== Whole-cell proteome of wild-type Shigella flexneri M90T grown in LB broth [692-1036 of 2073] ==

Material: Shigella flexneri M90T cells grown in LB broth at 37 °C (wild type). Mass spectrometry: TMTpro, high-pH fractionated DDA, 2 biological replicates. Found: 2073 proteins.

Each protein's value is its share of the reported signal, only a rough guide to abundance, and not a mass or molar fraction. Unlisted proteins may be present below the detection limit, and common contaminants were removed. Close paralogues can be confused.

gshB (glutathione synthase) [QCC30475.1]: 0.019%; pqiB (intermembrane transport protein PqiB) [QCC32162.1]: 0.019%; bglX (beta-glucosidase BglX) [QCC31159.1]: 0.019%; rimM (ribosome maturation factor RimM) [QCC30593.1]: 0.019%; mdoH (glucans biosynthesis glucosyltransferase MdoH) [QCC32078.1]: 0.019%; fabA (bifunctional 3-hydroxydecanoyl-ACP) [QCC32159.1]: 0.019%; dcrB (phage sensitivity protein DcrB) [QCC33782.1]: 0.019%; EKN05_005160 (U32 family peptidase) [QCC31204.1]: 0.019%; lpxA (acyl-ACP--UDP-N-acetylglucosamineO-acyltransferase) [QCC32845.1]: 0.019%; ftsN (cell division protein FtsN) [QCC33342.1]: 0.019%; rsmD (16S rRNA (guanine(966)-N(2))-methyltransferase) [QCC33789.1]: 0.019%; hisC (histidinol-phosphate transaminase) [QCC31254.1]: 0.019%; EKN05_002430 (GTP pyrophosphokinase) [QCC30750.1]: 0.019%; EKN05_002645 (ribonuclease III) [QCC30788.1]: 0.019%; nrdD (anaerobic ribonucleoside-triphosphate reductase) [QCC33142.1]: 0.019%; nuoI (NADH-quinone oxidoreductase subunit NuoI) [QCC31033.1]: 0.019%; ghrB (glyoxylate/hydroxypyruvate reductase GhrB) [QCC33733.1]: 0.019%.
modE (molybdenum-dependent transcriptional regulator) [QCC32487.1]: 0.018%; EKN05_013050 (zinc ribbon-containing protein) [QCC32397.1]: 0.018%; trkA (Trk system potassium transporter TrkA) [QCC33944.1]: 0.018%; EKN05_009470 (alpha/beta hydrolase) [QCC31818.1]: 0.018%; secY (preprotein translocase subunit SecY) [QCC33933.1]: 0.018%; nagE (PTS N-acetyl glucosamine transporter subunitIIABC) [QCC32421.1]: 0.018%; yggS (pyridoxal phosphate homeostasis protein) [QCC30471.1]: 0.018%; EKN05_013475 (cytochrome d ubiquinol oxidase subunit II) [QCC32466.1]: 0.018%; EKN05_010885 (DUF480 domain-containing protein) [QCC32057.1]: 0.018%; EKN05_022705 (ribonuclease G) [QCC33974.1]: 0.018%; feoB (Fe(2+) transporter permease subunit FeoB) [QCC33840.1]: 0.018%; argH (argininosuccinate lyase) [QCC33320.1]: 0.018%; yajO (1-deoxyxylulose-5-phosphate synthase YajO) [QCC32647.1]: 0.018%; EKN05_010330 (hypothetical protein) [QCC31964.1]: 0.018%; phoU (phosphate signaling complex protein PhoU) [QCC33521.1]: 0.018%; lptE (LPS assembly lipoprotein LptE) [QCC32396.1]: 0.018%; EKN05_013430 (succinate dehydrogenase iron-sulfur subunit) [QCC32458.1]: 0.018%.
EKN05_005165 (DUF1508 domain-containing protein) [QCC31205.1]: 0.018%; murD (UDP-N-acetylmuramoyl-L-alanine--D-glutamateligase) [QCC32922.1]: 0.018%; kbp (potassium binding protein Kbp) [QCC30613.1]: 0.018%; ompW (outer membrane protein OmpW) [QCC31888.1]: 0.018%; mukE (chromosome partition protein MukE) [QCC32190.1]: 0.018%; sohB (protease SohB) [QCC31874.1]: 0.018%; EKN05_017425 (anaerobic C4-dicarboxylate transporter) [QCC33110.1]: 0.018%; rseB (sigma-E factor regulatory protein RseB) [QCC30784.1]: 0.018%; nemA (N-ethylmaleimide reductase) [QCC31560.1]: 0.017%; minE (cell division topological specificity factorMinE) [QCC31970.1]: 0.017%; corC (magnesium/cobalt transporter CorC) [QCC32411.1]: 0.017%; ldtB (L,D-transpeptidase) [QCC32292.1]: 0.017%; uvrB (excinuclease ABC subunit B) [QCC32330.1]: 0.017%; rraA (ribonuclease E activity regulator RraA) [QCC33346.1]: 0.017%; amyA (alpha-amylase) [QCC31331.1]: 0.017%; EKN05_014330 (DNA polymerase III subunit gamma/tau) [QCC32589.1]: 0.017%; rffG (dTDP-glucose 4,6-dehydratase) [QCC33577.1]: 0.017%.
EKN05_022850 (glutamate synthase small subunit) [QCC34001.1]: 0.017%; nagA (N-acetylglucosamine-6-phosphate deacetylase) [QCC32419.1]: 0.017%; EKN05_014690 (nucleoside-specific channel-forming protein Tsx) [QCC32655.1]: 0.017%; iscU (Fe-S cluster assembly scaffold IscU) [QCC30832.1]: 0.017%; msbB (lauroyl-Kdo(2)-lipid IV(A) myristoyltransferase) [QCC31424.1]: 0.017%; EKN05_017030 [QCC33047.1]: 0.017%; EKN05_021475 (23S rRNA (adenine(2030)-N(6))-methyltransferaseRlmJ) [QCC33751.1]: 0.017%; pitA (inorganic phosphate transporter PitA) [QCC33756.1]: 0.017%; dnaA (chromosomal replication initiator protein DnaA) [QCC33496.1]: 0.017%; EKN05_004440 (ecotin) [QCC31089.1]: 0.017%; rlmB (23S rRNA (guanosine(2251)-2'-O)-methyltransferaseRlmB) [QCC33073.1]: 0.017%; EKN05_003440 (sulfate ABC transporter substrate-bindingprotein) [QCC30917.1]: 0.017%; rpoS (RNA polymerase sigma factor RpoS) [QCC30682.1]: 0.017%; dhaK (dihydroxyacetone kinase subunit DhaK) [QCC31938.1]: 0.017%; EKN05_016775 (phosphoserine phosphatase) [QCC33007.1]: 0.017%; EKN05_007770 (aldo/keto reductase family oxidoreductase) [QCC31563.1]: 0.016%; mlaD (outer membrane lipid asymmetry maintenanceprotein MlaD) [QCC34019.1]: 0.016%.
EKN05_000895 (D-3-phosphoglycerate dehydrogenase) [QCC30512.1]: 0.016%; EKN05_015765 (methionine ABC transporter substrate-bindingprotein MetQ) [QCC32829.1]: 0.016%; EKN05_021060 (6-N-hydroxylaminopurine resistance protein) [QCC33688.1]: 0.016%; znuA (zinc ABC transporter substrate-binding proteinZnuA) [QCC34156.1]: 0.016%; argG (argininosuccinate synthase) [QCC34037.1]: 0.016%; queD (6-carboxytetrahydropterin synthase QueD) [QCC30699.1]: 0.016%; EKN05_015050 (acyl-CoA dehydrogenase) [QCC32712.1]: 0.016%; cca (fused tRNA nucleotidyltransferase/2',3'-cyclic) [QCC30397.1]: 0.016%; EKN05_001155 (NADP(H)-dependent aldo-keto reductase) [QCC30548.1]: 0.016%; EKN05_012840 (IS66-like element ISSfl3 family transposase) [QCC32365.1]: 0.016%; yceG (cell division protein YceG) [QCC32031.1]: 0.016%; galF (UTP--glucose-1-phosphate uridylyltransferaseGalF) [QCC31237.1]: 0.016%; EKN05_000285 (glutathionylspermidine synthase family protein) [QCC30408.1]: 0.016%; folC (bifunctional tetrahydrofolate) [QCC30999.1]: 0.016%; potA (spermidine/putrescine ABC transporter ATP-bindingprotein PotA) [QCC32005.1]: 0.016%; fadL (long-chain fatty acid transporter FadL) [QCC30972.1]: 0.016%; thrC (threonine synthase) [QCC32990.1]: 0.016%.
nrdB (ribonucleotide-diphosphate reductase subunitbeta) [QCC31068.1]: 0.016%; EKN05_000750 (metalloprotease) [QCC30486.1]: 0.016%; EKN05_021515 (NAD(P)/FAD-dependent oxidoreductase) [QCC33757.1]: 0.016%; EKN05_010160 (aminoacyl-tRNA hydrolase) [QCC31934.1]: 0.016%; rsmG (16S rRNA (guanine(527)-N(7))-methyltransferaseRsmG) [QCC33537.1]: 0.016%; lldP (L-lactate permease) [QCC33398.1]: 0.016%; hisB (bifunctional) [QCC31253.1]: 0.016%; EKN05_010945 (rhodanese-related sulfurtransferase) [QCC32068.1]: 0.016%; pyrF (orotidine-5'-phosphate decarboxylase) [QCC34179.1]: 0.016%; secF (protein translocase subunit SecF) [QCC32657.1]: 0.016%; htpX (protease HtpX) [QCC31778.1]: 0.016%; EKN05_019665 (lysine 6-monooxygenase) [QCC33459.1]: 0.016%; sodC (superoxide dismutase) [QCC31564.1]: 0.016%; purR (HTH-type transcriptional repressor PurR) [QCC31550.1]: 0.016%; thrB (homoserine kinase) [QCC32991.1]: 0.016%; nagD (ribonucleotide monophosphatase NagD) [QCC32417.1]: 0.015%; galT (galactose-1-phosphate uridylyltransferase) [QCC32484.1]: 0.015%.
aphA (class B acid phosphatase) [QCC34247.1]: 0.015%; ilvA (threonine ammonia-lyase, biosynthetic) [QCC33563.1]: 0.015%; iadA (beta-aspartyl-peptidase) [QCC33184.1]: 0.015%; EKN05_024270 (hypothetical protein) [QCC34368.1]: 0.015%; wecC (UDP-N-acetyl-D-mannosamine dehydrogenase) [QCC33576.1]: 0.015%; rsmB (16S rRNA (cytosine(967)-C(5))-methyltransferaseRsmB) [QCC33945.1]: 0.015%; EKN05_011285 (bifunctional glucose-1-phosphatase/inositolphosphatase) [QCC32112.1]: 0.015%; curA (NADPH-dependent curcumin/dihydrocurcuminreductase) [QCC31493.1]: 0.015%; mltA (murein transglycosylase A) [QCC30566.1]: 0.015%; sbcB (exodeoxyribonuclease I) [QCC31264.1]: 0.015%; cra (catabolite repressor/activator) [QCC32929.1]: 0.015%; fucI (L-fucose isomerase) [QCC30576.1]: 0.015%; iscA (iron-sulfur cluster assembly protein IscA) [QCC30833.1]: 0.015%; cptA (phosphoethanolamine transferase CptA) [QCC33325.1]: 0.015%; EKN05_022335 (bacterioferritin) [QCC33910.1]: 0.015%; EKN05_014810 (YaiI/YqxD family protein) [QCC32675.1]: 0.015%; EKN05_014970 (lactate utilization protein C) [QCC32698.1]: 0.015%.
solA (N-methyl-L-tryptophan oxidase) [QCC32064.1]: 0.015%; EKN05_017760 (DUF853 domain-containing protein) [QCC33163.1]: 0.015%; ilvE (branched-chain-amino-acid transaminase) [QCC33561.1]: 0.015%; avtA (valine--pyruvate transaminase) [QCC33370.1]: 0.015%; dppA (dipeptide ABC transporter substrate-bindingprotein DppA) [QCC33726.1]: 0.015%; pyrB (aspartate carbamoyltransferase) [QCC33149.1]: 0.015%; EKN05_024625 (hypothetical protein) [QCC34396.1]: 0.015%; yegD (molecular chaperone) [QCC31212.1]: 0.015%; EKN05_008980 (D-hexose-6-phosphate mutarotase) [QCC31748.1]: 0.014%; cls (cardiolipin synthase) [QCC31895.1]: 0.014%; EKN05_007365 (NAD-dependent malic enzyme) [QCC31508.1]: 0.014%; ftsE (cell division ATP-binding protein FtsE) [QCC33791.1]: 0.014%; EKN05_004010 (phosphodiesterase) [QCC31014.1]: 0.014%; creA (protein CreA) [QCC32999.1]: 0.014%; hinT (purine nucleoside phosphoramidase) [QCC32025.1]: 0.014%; glgA (glycogen synthase GlgA) [QCC33818.1]: 0.014%; EKN05_010280 (D-amino acid dehydrogenase) [QCC31955.1]: 0.014%.
hybC (hydrogenase 2 large subunit) [QCC30442.1]: 0.014%; EKN05_018955 (ferredoxin--NADP(+) reductase) [QCC33350.1]: 0.014%; narJ (nitrate reductase molybdenum cofactor assemblychaperone) [QCC31911.1]: 0.014%; EKN05_022770 (DUF1043 family protein) [QCC33987.1]: 0.014%; lexA (repressor LexA) [QCC33209.1]: 0.014%; rpmC (50S ribosomal protein L29) [QCC33921.1]: 0.014%; nlpE (envelope stress response activation lipoproteinNlpE) [QCC32833.1]: 0.014%; sufD (Fe-S cluster assembly protein SufD) [QCC31530.1]: 0.014%; EKN05_020330 (peptidylprolyl isomerase C) [QCC33566.1]: 0.014%; EKN05_001075 (LysM peptidoglycan-binding domain-containingprotein) [QCC30537.1]: 0.014%; prmB (50S ribosomal protein L3 N(5)-glutaminemethyltransferase) [QCC30984.1]: 0.014%; fdx (ISC system 2Fe-2S type ferredoxin) [QCC30836.1]: 0.014%; nanR (transcriptional regulator NanR) [QCC33994.1]: 0.014%; blc (outer membrane lipoprotein Blc) [QCC33097.1]: 0.014%; djlA (co-chaperone DjlA) [QCC32947.1]: 0.014%; guaC (GMP reductase) [QCC32908.1]: 0.014%; nrfA (ammonia-forming nitrite reductase cytochrome c552subunit) [QCC33234.1]: 0.014%.
EKN05_024485 (bifunctional UDP-sugar hydrolase/5'-nucleotidase) [QCC34386.1]: 0.014%; ibpB (heat shock chaperone IbpB) [QCC33483.1]: 0.014%; EKN05_013680 (ribonuclease I) [QCC32500.1]: 0.014%; nfsB (oxygen-insensitive NAD(P)H nitroreductase) [QCC32533.1]: 0.014%; EKN05_003645 (alanine transaminase) [QCC30950.1]: 0.014%; minC (septum site-determining protein MinC) [QCC31968.1]: 0.014%; mrdA (peptidoglycan DD-transpeptidase MrdA) [QCC32391.1]: 0.014%; EKN05_024730 (protein MxiG) [QCC34416.1]: 0.014%; lolB (lipoprotein localization protein LolB) [QCC31929.1]: 0.014%; hemC (hydroxymethylbilane synthase) [QCC33591.1]: 0.014%; hha (hemolysin expression modulator Hha) [QCC32599.1]: 0.014%; EKN05_001225 (pitrilysin) [QCC30561.1]: 0.014%; cpdB (2',3'-cyclic-nucleotide 2'-phosphodiesterase) [QCC33122.1]: 0.014%; cmoA (carboxy-S-adenosyl-L-methionine synthase CmoA) [QCC31380.1]: 0.014%; EKN05_019420 (glycosyltransferase family 1 protein) [QCC33423.1]: 0.014%; EKN05_023495 (GNAT family N-acetyltransferase) [QCC34290.1]: 0.013%; EKN05_016095 (carbonate dehydratase) [QCC32889.1]: 0.013%.
slyA (transcriptional regulator SlyA) [QCC31567.1]: 0.013%; sppA (signal peptide peptidase SppA) [QCC31737.1]: 0.013%; exuR (transcriptional regulator ExuR) [QCC34093.1]: 0.013%; ispD (2-C-methyl-D-erythritol 4-phosphatecytidylyltransferase) [QCC30688.1]: 0.013%; hisF (imidazole glycerol phosphate synthase subunitHisF) [QCC31250.1]: 0.013%; EKN05_021155 (AsmA family protein) [QCC33703.1]: 0.013%; EKN05_006095 (lipoprotein) [QCC31330.1]: 0.013%; selB (selenocysteinyl-tRNA-specific translationelongation factor SelB) [QCC33388.1]: 0.013%; EKN05_017045 (DEAD/DEAH box helicase) [QCC33048.1]: 0.013%; galK (galactokinase) [QCC32483.1]: 0.013%; trmD (tRNA (guanosine(37)-N1)-methyltransferase TrmD) [QCC30592.1]: 0.013%; yafV (2-oxoglutaramate amidase) [QCC32710.1]: 0.013%; EKN05_003410 (RpoE-regulated lipoprotein) [QCC30912.1]: 0.013%; kdsD (arabinose-5-phosphate isomerase KdsD) [QCC34015.1]: 0.013%; EKN05_001460 (RnfH family protein) [QCC30603.1]: 0.013%; EKN05_024655 (surface presentation of antigens protein SpaN) [QCC34402.1]: 0.013%; EKN05_019575 (tetratricopeptide repeat protein) [QCC33449.1]: 0.013%.
rfaY (lipopolysaccharide core heptose(II) kinase RfaY) [QCC33420.1]: 0.013%; yihX (glucose-1-phosphatase) [QCC33666.1]: 0.013%; EKN05_019235 (PTS mannitol transporter subunit IICBA) [QCC33393.1]: 0.013%; modA (molybdate ABC transporter substrate-bindingprotein) [QCC32489.1]: 0.013%; manA (mannose-6-phosphate isomerase) [QCC31593.1]: 0.013%; EKN05_024040 (phosphatase PAP2 family protein) [QCC34340.1]: 0.013%; EKN05_013920 (mechanosensitive ion channel family protein) [QCC32534.1]: 0.013%; EKN05_023000 [QCC34028.1]: 0.013%; uspG (universal stress protein UspG) [QCC32503.1]: 0.013%; waaO (lipopolysaccharide 3-alpha-galactosyltransferase) [QCC33421.1]: 0.013%; EKN05_000440 (L-glyceraldehyde 3-phosphate reductase) [QCC30436.1]: 0.013%; rsxC (electron transport complex subunit RsxC) [QCC31579.1]: 0.013%; trmJ [QCC30829.1]: 0.013%; ribD (bifunctionaldiaminohydroxyphosphoribosylaminopyrimidine) [QCC32652.1]: 0.013%; nudJ (phosphatase NudJ) [QCC31980.1]: 0.013%; EKN05_007335 (sulfate ABC transporter substrate-bindingprotein) [QCC31503.1]: 0.013%; EKN05_018300 (phnA family protein) [QCC33250.1]: 0.013%.
cpxA (envelope stress sensor histidine kinase CpxA) [QCC33689.1]: 0.013%; EKN05_015375 (glycosyltransferase) [QCC32767.1]: 0.013%; EKN05_004335 (bifunctional 3-demethylubiquinone) [QCC34133.1]: 0.013%; pyrI (aspartate carbamoyltransferase regulatorysubunit) [QCC33148.1]: 0.013%; EKN05_008760 (ATP-independent periplasmic protein-refoldingchaperone) [QCC31715.1]: 0.012%; hisD (histidinol dehydrogenase) [QCC31255.1]: 0.012%; pdxY (pyridoxal kinase PdxY) [QCC34166.1]: 0.012%; trmH (tRNA (guanosine(18)-2'-O)-methyltransferase TrmH) [QCC33442.1]: 0.012%; mlaF (phospholipid ABC transporter ATP-binding proteinMlaF) [QCC34017.1]: 0.012%; EKN05_024690 (helix-turn-helix domain-containing protein) [QCC34409.1]: 0.012%; panB (3-methyl-2-oxobutanoate hydroxymethyltransferase) [QCC32881.1]: 0.012%; corA (magnesium/cobalt transporter CorA) [QCC33604.1]: 0.012%; EKN05_008895 (NAD(P)H nitroreductase) [QCC31736.1]: 0.012%; lpxC (UDP-3-O-acyl-N-acetylglucosamine deacetylase) [QCC32915.1]: 0.012%; pspA (phage shock protein PspA) [QCC31840.1]: 0.012%; nfsA (nitroreductase NfsA) [QCC32261.1]: 0.012%; ybbO (NADP(+)-dependent aldehyde reductase) [QCC32566.1]: 0.012%.
trxA (thioredoxin TrxA) [QCC33570.1]: 0.012%; fadB (fatty acid oxidation complex subunit alpha FadB) [QCC33631.1]: 0.012%; EKN05_000400 (alcohol dehydrogenase) [QCC30429.1]: 0.012%; EKN05_014645 (1-deoxy-D-xylulose-5-phosphate synthase) [QCC32646.1]: 0.012%; dusA (tRNA dihydrouridine(20/20a) synthase DusA) [QCC33215.1]: 0.012%; priS (hydroxylamine reductase) [QCC32238.1]: 0.012%; EKN05_008300 (DUF1283 family protein) [QCC31646.1]: 0.012%; ldtE (L,D-transpeptidase LdtE) [QCC31533.1]: 0.012%; murF (UDP-N-acetylmuramoyl-tripeptide--D-alanyl-D-alanineligase) [QCC32924.1]: 0.012%; degQ (serine endoprotease DegQ) [QCC33986.1]: 0.012%; EKN05_014305 (ferrochelatase) [QCC32584.1]: 0.012%; lolA (outer membrane lipoprotein chaperone LolA) [QCC32221.1]: 0.012%; hemG (menaquinone-dependent protoporphyrinogen IXdehydrogenase) [QCC33635.1]: 0.012%; rsuA (16S rRNA pseudouridine(516) synthase RsuA) [QCC31110.1]: 0.012%; folA (type 3 dihydrofolate reductase) [QCC32954.1]: 0.012%; purH (bifunctionalphosphoribosylaminoimidazolecarboxamide) [QCC33285.1]: 0.012%; EKN05_010195 (alpha,alpha-trehalase) [QCC31941.1]: 0.012%.
uvrY (two-component system response regulator UvrY) [QCC31344.1]: 0.012%; EKN05_017295 (oligoribonuclease) [QCC33088.1]: 0.012%; rlmM (23S rRNA (cytidine(2498)-2'-O)-methyltransferaseRlmM) [QCC30573.1]: 0.012%; osmF (glycine betaine ABC transporter substrate-bindingprotein OsmF) [QCC31160.1]: 0.012%; hlyD (secretion protein HlyD) [QCC34210.1]: 0.012%; ybaK (Cys-tRNA(Pro)/Cys-tRNA(Cys) deacylase YbaK) [QCC32578.1]: 0.012%; ybiB (DNA-binding protein YbiB) [QCC32311.1]: 0.012%; EKN05_020795 (YihA family ribosome biogenesis GTP-bindingprotein) [QCC33644.1]: 0.012%; rcsD (phosphotransferase RcsD) [QCC31082.1]: 0.012%; EKN05_001245 (N-acetylmuramoyl-L-alanine amidase) [QCC30565.1]: 0.011%; cueO (multicopper oxidase CueO) [QCC32892.1]: 0.011%; dnaE (DNA polymerase III subunit alpha) [QCC32842.1]: 0.011%; EKN05_023340 (glutathione S-transferase family protein) [QCC34086.1]: 0.011%; ribF (bifunctional riboflavin kinase/FAD synthetase) [QCC32975.1]: 0.011%; yciA (acyl-CoA thioester hydrolase YciA) [QCC31891.1]: 0.011%; mnmA (tRNA 2-thiouridine(34) synthase MnmA) [QCC31981.1]: 0.011%; lptA (lipopolysaccharide ABC transportersubstrate-binding protein LptA) [QCC34012.1]: 0.011%.
exbB (biopolymer transporter ExbB) [QCC30432.1]: 0.011%; EKN05_016255 (D-alanine--D-alanine ligase B) [QCC32919.1]: 0.011%; rlmD (23S rRNA (uracil(1939)-C(5))-methyltransferaseRlmD) [QCC30751.1]: 0.011%; ftsX (cell division protein FtsX) [QCC33792.1]: 0.011%; EKN05_017330 (succinate dehydrogenase/fumarate reductaseiron-sulfur subunit) [QCC33094.1]: 0.011%; rsmH (16S rRNA (cytosine(1402)-N(4))-methyltransferase) [QCC32928.1]: 0.011%; trpS (tryptophan--tRNA ligase) [QCC33865.1]: 0.011%; galE (UDP-glucose 4-epimerase GalE) [QCC32485.1]: 0.011%; yceD (23S rRNA accumulation protein YceD) [QCC32040.1]: 0.011%; mlaA (phospholipid-binding lipoprotein MlaA) [QCC30970.1]: 0.011%; EKN05_001345 (HAAAP family serine/threonine permease) [QCC30582.1]: 0.011%; EKN05_008990 (MltA-interacting protein) [QCC31750.1]: 0.011%; fnr (fumarate/nitrate reduction transcriptionalregulator Fnr) [QCC34159.1]: 0.011%; lptG (lipopolysaccharide ABC transporter permease LptG) [QCC34244.1]: 0.011%; ispC (1-deoxy-D-xylulose-5-phosphate reductoisomerase) [QCC32853.1]: 0.011%; recG (ATP-dependent DNA helicase RecG) [QCC33443.1]: 0.011%; mtnN (5'-methylthioadenosine/S-adenosylhomocysteinenucleosidase) [QCC32864.1]: 0.011%.
recD (exodeoxyribonuclease V subunit alpha) [QCC30563.1]: 0.011%; frsA (esterase FrsA) [QCC32727.1]: 0.011%; treC (alpha,alpha-phosphotrehalase) [QCC33143.1]: 0.011%; pyrH (UMP kinase) [QCC32855.1]: 0.011%; iscR (Fe-S cluster assembly transcriptional regulatorIscR) [QCC30830.1]: 0.011%; EKN05_024220 (antitoxin) [QCC34456.1]: 0.011%; ydfZ (putative selenium delivery protein YdfZ) [QCC31655.1]: 0.011%; EKN05_020335 (ATP-dependent DNA helicase Rep) [QCC33567.1]: 0.011%; vapC (tRNA(fMet)-specific endonuclease VapC) [QCC34360.1]: 0.011%; EKN05_012560 (Bax inhibitor-1/YccA family protein) [QCC32323.1]: 0.011%; EKN05_008340 (2-oxo-tetronate isomerase) [QCC31651.1]: 0.011%; ppx (exopolyphosphatase) [QCC30856.1]: 0.011%; rseP (sigma E protease regulator RseP) [QCC32850.1]: 0.011%; EKN05_016815 (YjjI family glycine radical enzyme) [QCC33014.1]: 0.011%; cnoX (chaperedoxin) [QCC32567.1]: 0.011%; pstB (phosphate ABC transporter ATP-binding proteinPstB) [QCC33522.1]: 0.011%; EKN05_023120 (LLM class flavin-dependent oxidoreductase) [QCC34048.1]: 0.011%.
ubiJ (ubiquinone biosynthesis protein UbiJ) [QCC33621.1]: 0.011%; EKN05_014290 (Kef family K(+) transporter) [QCC32581.1]: 0.011%; hemN (oxygen-independent coproporphyrinogen IIIoxidase) [QCC33646.1]: 0.011%; pdhR (pyruvate dehydrogenase complex transcriptionalrepressor PdhR) [QCC32902.1]: 0.011%; EKN05_024710 (type III secretion apparatus protein OrgA/MxiK) [QCC34462.1]: 0.011%; recJ (single-stranded-DNA-specific exonuclease RecJ) [QCC30529.1]: 0.011%; radA (DNA repair protein RadA) [QCC33006.1]: 0.011%; cysH (phosphoadenosine phosphosulfate reductase) [QCC30696.1]: 0.011%; proP (proline/glycine betaine transporter ProP) [QCC33253.1]: 0.011%; murI (glutamate racemase) [QCC33312.1]: 0.01%; ispF (2-C-methyl-D-erythritol 2,4-cyclodiphosphatesynthase) [QCC30687.1]: 0.01%; yaiA (protein YaiA) [QCC32673.1]: 0.01%; tolA (cell envelope integrity protein TolA) [QCC32472.1]: 0.01%; rluD (23S rRNA pseudouridine(1911/1915/1917) synthaseRluD) [QCC30765.1]: 0.01%; EKN05_012210 (GrxA family glutaredoxin) [QCC32263.1]: 0.01%; dkgA (2,5-didehydrogluconate reductase DkgA) [QCC30428.1]: 0.01%; cydD (cysteine/glutathione ABC transporter) [QCC32225.1]: 0.01%.
ibaG (BolA family iron metabolism protein IbaG) [QCC34283.1]: 0.01%; ravA [QCC33531.1]: 0.01%; EKN05_009730 (DeoR/GlpR transcriptional regulator) [QCC31860.1]: 0.01%; EKN05_017260 (bifunctional ADP-dependent NAD(P)H-hydrate) [QCC33086.1]: 0.01%; rfaP (lipopolysaccharide core heptose(I) kinase RfaP) [QCC33422.1]: 0.01%; sufB (Fe-S cluster assembly protein SufB) [QCC31528.1]: 0.01%; EKN05_003110 (beta-barrel assembly-enhancing protease) [QCC30864.1]: 0.01%; pntB (Re/Si-specific NAD(P)(+) transhydrogenase subunitbeta) [QCC31604.1]: 0.01%; EKN05_010720 (metal-dependent hydrolase) [QCC32028.1]: 0.01%; EKN05_009985 (thymidine kinase) [QCC31903.1]: 0.01%; EKN05_000500 (bifunctional glutathionylspermidine) [QCC30448.1]: 0.01%; gcvH (glycine cleavage system protein GcvH) [QCC30520.1]: 0.01%; edd (phosphogluconate dehydratase) [QCC31427.1]: 0.01%; mntR (manganese-binding transcriptional regulator MntR) [QCC32294.1]: 0.01%; EKN05_019215 (L-seryl-tRNA(Sec) selenium transferase) [QCC33389.1]: 0.01%; EKN05_001940 (hypothetical protein) [QCC34113.1]: 0.0099%; EKN05_009520 (YcjX family protein) [QCC31828.1]: 0.0099%.
moaC (cyclic pyranopterin monophosphate synthase MoaC) [QCC32326.1]: 0.0098%; EKN05_020815 (nitrogen regulation protein NR(I)) [QCC33648.1]: 0.0098%; nagZ (beta-N-acetylhexosaminidase) [QCC32022.1]: 0.0098%; aroB (3-dehydroquinate synthase) [QCC33860.1]: 0.0098%; ribA (GTP cyclohydrolase II) [QCC31866.1]: 0.0098%; nanA (N-acetylneuraminate lyase) [QCC33995.1]: 0.0098%; pyrD (quinone-dependent dihydroorotate dehydrogenase) [QCC32168.1]: 0.0097%; apaH (bis(5'-nucleosyl)-tetraphosphatase (symmetrical)) [QCC32953.1]: 0.0097%; atpB (F0F1 ATP synthase subunit A) [QCC33538.1]: 0.0097%; folD (bifunctional methylenetetrahydrofolate) [QCC32549.1]: 0.0096%; cysE (serine O-acetyltransferase) [QCC33402.1]: 0.0096%; EKN05_002015 (sulfate adenylyltransferase subunit 2) [QCC30693.1]: 0.0096%; EKN05_023330 (LysR family transcriptional regulator) [QCC34085.1]: 0.0096%; rmuC (DNA recombination protein RmuC) [QCC33619.1]: 0.0096%; EKN05_019550 (AsmA family protein) [QCC33446.1]: 0.0096%; EKN05_005255 (dCTP deaminase) [QCC31219.1]: 0.0095%; tatD (3'-5' ssDNA/RNA exonuclease TatD) [QCC33626.1]: 0.0095%.
EKN05_023360 (DUF883 domain-containing protein) [QCC34090.1]: 0.0095%; EKN05_023140 (N-acetyltransferase) [QCC34052.1]: 0.0094%; narL (two-component system response regulator NarL) [QCC31916.1]: 0.0094%; fadJ (fatty acid oxidation complex subunit alpha FadJ) [QCC30975.1]: 0.0094%; tcdA (tRNA cyclic N6-threonylcarbamoyladenosine(37)synthase TcdA) [QCC30567.1]: 0.0094%.